Response of the Hep3B cell lipidome to oleic acid when PNPLA3 carries the I148M variant

Human Hep3B hepatoma cells expressing PNPLA3 I148M, a common variant linked to fatty liver disease, were given 100 µM oleic acid bound to BSA for 24 hours or kept in basal medium. The I148M protein is poorly able to hydrolyse triglycerides and accumulates on lipid droplets, so these cells model how the risk variant handles a fatty acid load.

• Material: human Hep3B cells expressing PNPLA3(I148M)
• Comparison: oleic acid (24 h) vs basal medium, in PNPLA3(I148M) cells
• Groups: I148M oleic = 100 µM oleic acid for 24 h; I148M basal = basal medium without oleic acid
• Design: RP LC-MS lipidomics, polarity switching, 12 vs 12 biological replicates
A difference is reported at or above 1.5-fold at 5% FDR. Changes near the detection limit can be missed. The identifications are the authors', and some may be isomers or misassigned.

Of 478 compounds compared, 86 were higher and 78 lower in “I148M oleic” than in “I148M basal”.

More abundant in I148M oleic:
molecule,fold_change,consistent_replicates,q
DG 42:5,8.1×,12/12,0.002
DG 38:2,7.7×,12/12,0.001
DG 36:2,7.5×,12/12,0.0006
PE 18:1/22:1,6.3×,12/12,0.009
TG 58:3,6.1×,12/12,0.007
TG 58:8,5.9×,12/12,0.006
TG 60:7,5.5×,12/12,0.002
TG 56:8,5.3×,12/12,0.006
TG 62:13,5.3×,12/12,0.02
TG 60:3,5.2×,12/12,0.02
DG 40:2,5×,12/12,0.006
TG 56:3,4.9×,12/12,0.004
DG 42:6,4.8×,12/12,0.005
TG 58:9,4.7×,12/12,0.01
TG 60:13,4.3×,12/12,0.02
DG 40:7,4.2×,12/12,0.007
DG 34:2,4.2×,11/12,0.03
TG 52:8,3.8×,12/12,0.002
TG 60:6,3.7×,12/12,0.007
TG 54:9,3.7×,12/12,0.003
TG 54:3,3.7×,12/12,0.002
PE 18:1/20:1,3.5×,12/12,0.007
TG 62:6,3.5×,12/12,0.02
TG 62:12,3.4×,12/12,0.02
TG 52:4,3.3×,12/12,0.0006
PC 18:1/18:1,3.3×,12/12,0.007
TG 64:7,3.3×,12/12,0.02
PE 18:1/18:1,3.3×,12/12,0.003
FA 20:1,3.2×,12/12,0.02
TG 64:8,3.2×,12/12,0.02
PI 18:1_18:1,3.2×,12/12,0.03
TG 56:9,3.2×,12/12,0.007
TG 54:8,3.1×,12/12,0.001
TG 48:3,3.1×,12/12,0.03
TG 56:10,3.1×,12/12,0.007
TG 58:7,3.1×,12/12,0.006
TG 64:12,3×,12/12,0.05
TG 60:8,3×,12/12,0.03
TG 60:4,3×,12/12,0.03
PC 18:1/20:1,2.9×,12/12,0.003
DG 42:7,2.9×,12/12,0.02
TG 60:11,2.9×,12/12,0.04
TG 56:6,2.8×,12/12,0.004
DG 38:3,2.8×,12/12,0.005
TG 54:4,2.8×,12/12,0.002
TG 55:3,2.8×,12/12,0.009
TG 50:3,2.7×,12/12,0.004
DG 38:5,2.6×,12/12,0.005
TG 48:4,2.6×,12/12,0.03
TG 60:10,2.6×,12/12,0.05
DG 40:6,2.6×,12/12,0.01
TG 53:3,2.6×,12/12,0.007
TG 57:3,2.5×,12/12,0.03
PE 18:1/22:6,2.5×,12/12,0.002
TG 50:4,2.4×,12/12,0.01
TG 60:9,2.3×,12/12,0.03
TG 50:7,2.3×,12/12,0.009
FA 20:5,2.3×,12/12,0.03
TG 60:5,2.3×,12/12,0.04
TG 52:3,2.3×,12/12,0.006
PE 20:1_22:6,2.2×,12/12,0.02
PC 18:1/22:1,2.2×,12/12,0.02
TG 56:7,2.2×,12/12,0.007
TG 58:11,2.2×,12/12,0.03
TG 55:8,2.2×,12/12,0.04
TG 58:12,2.2×,12/12,0.05
DG 40:5,2.2×,12/12,0.007
SM 44:3;O2,2.1×,12/12,0.02
TG 56:5,2×,12/12,0.01
TG 51:4,2×,12/12,0.03
CAR 18:1,2×,12/12,0.03
PE 18:0/20:1,2×,11/12,0.04
TG 54:7,2×,12/12,0.006
TG 55:4,2×,12/12,0.02
TG 50:5,1.9×,12/12,0.03
TG 56:2,1.9×,12/12,0.03
SM 36:2,1.9×,12/12,0.01
TG 53:4,1.9×,12/12,0.02
PC 18:1/22:6,1.8×,12/12,0.009
FA 20:4,1.8×,12/12,0.05
TG 52:5,1.7×,12/12,0.02
TG 54:5,1.7×,12/12,0.03
PE 18:0/18:1,1.5×,12/12,0.04
CE 18:1,1.5×,12/12,0.03
TG 55:6,1.5×,12/12,0.04
TG 54:2,1.5×,12/12,0.02

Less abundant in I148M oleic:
name,fold_change,consistent_replicates,q
PE 14:0/20:5,14×,12/12,0.008
PE 16:1_20:5,11×,12/12,0.009
PE 14:0/20:4,6.6×,12/12,0.006
LPE 16:0,5.8×,12/12,0.007
PE-NMe2 16:0_18:1,5.5×,12/12,0.009
PE 16:1_20:4,5.4×,12/12,0.008
PG 38:6,5.3×,12/12,0.01
PC 16:0_20:3,5.3×,12/12,0.001
PC 42:11,5.1×,12/12,0.006
PC 18:0/20:5,5×,12/12,0.006
PE 16:0/18:3,4.5×,12/12,0.005
PC 14:0/20:4,4.1×,12/12,0.003
PI 16:0_22:6,4×,12/12,0.006
PC 16:0/20:5,3.9×,12/12,0.006
PI 16:0_20:3,3.9×,12/12,0.007
LPC 14:0,3.9×,12/12,0.03
PE-NMe2 18:1_18:2,3.8×,12/12,0.006
DG 32:0,3.7×,12/12,0.009
TG 46:0,3.7×,12/12,0.007
PS 16:0_20:3,3.7×,12/12,0.009
PE 16:1_18:2,3.6×,12/12,0.01
DG 34:0,3.3×,12/12,0.005
PS 16:0_20:4,3.3×,12/12,0.04
PC 42:8,3.2×,12/12,0.02
PE 16:0/16:1,3.2×,12/12,0.03
LPE 17:0,3.2×,12/12,0.005
PC 16:0/18:3,3.1×,12/12,0.01
PI 16:0_20:4,3.1×,12/12,0.009
PC 42:9,3×,12/12,0.004
GlcCer 42:1,3×,12/12,0.01
PC 18:0_20:3,2.9×,12/12,0.05
PE 16:0/20:5,2.9×,12/12,0.02
PC 16:1_20:5,2.9×,12/12,0.05
PC 15:0/20:4,2.7×,12/12,0.01
PC 42:10,2.6×,12/12,0.009
PC 14:0/16:1,2.5×,12/12,0.04
PC 16:0/20:4,2.5×,12/12,0.009
LPE 18:0,2.5×,12/12,0.006
PE 18:0/20:5,2.3×,12/12,0.01
TG 48:0,2.3×,12/12,0.01
PC 18:0/20:3,2.3×,12/12,0.02
TG 47:0,2.3×,12/12,0.01
PE 37:6,2.3×,12/12,0.04
TG 49:0,2.3×,12/12,0.009
TG 44:0,2.2×,12/12,0.02
PC 18:1_19:2,2.2×,12/12,0.006
TG 48:1,2.1×,12/12,0.02
PE 18:0/18:3,2.1×,12/12,0.03
PC 18:0/20:4,2.1×,12/12,0.02
LPC 17:1,2.1×,12/12,0.04
PC 20:4_20:4,2×,12/12,0.007
PC 18:0/22:6,2×,12/12,0.03
CE 16:0,1.9×,12/12,0.009
PC 16:0_20:0,1.9×,12/12,0.006
PC 17:1_20:4,1.9×,12/12,0.009
PC 17:1/18:2,1.9×,12/12,0.02
TG 50:0,1.9×,12/12,0.01
LPC 20:0,1.9×,12/12,0.009
PC 16:0/22:6,1.9×,12/12,0.01
PC 16:1_17:1,1.8×,12/12,0.009
TG 50:1,1.8×,12/12,0.009
TG 53:1,1.8×,12/12,0.04
Cer 42:1,1.7×,12/12,0.03
PE 39:7,1.7×,12/12,0.02
PC 16:0/22:4,1.7×,12/12,0.005
PE 18:0/18:2,1.7×,12/12,0.009
PE 16:0/20:4,1.7×,12/12,0.03
PC 16:1/20:4,1.7×,12/12,0.01
TG 51:0,1.7×,12/12,0.03
PC 16:0/17:1,1.7×,12/12,0.007
PE 18:0/18:0,1.6×,12/12,0.05
PC 16:1_18:2,1.6×,12/12,0.03
PC 20:1_20:5,1.6×,12/12,0.01
TG 49:1,1.6×,12/12,0.04
PE 18:2_22:0,1.6×,12/12,0.03
PC 16:0/18:0,1.6×,12/12,0.02
TG 54:0,1.5×,12/12,0.03
TG 52:0,1.5×,12/12,0.04

Diglycerides lead the rise, including DG 36:2, DG 38:2 and DG 42:5, along with oleate-rich phospholipids such as PC 18:1/18:1 and PE 18:1/18:1. Many long triglycerides also increase. The steepest falls are in phospholipids combining 14:0 or 16:1 with eicosapentaenoic or arachidonic chains, for example PE 14:0/20:5 and PE 16:1_20:5.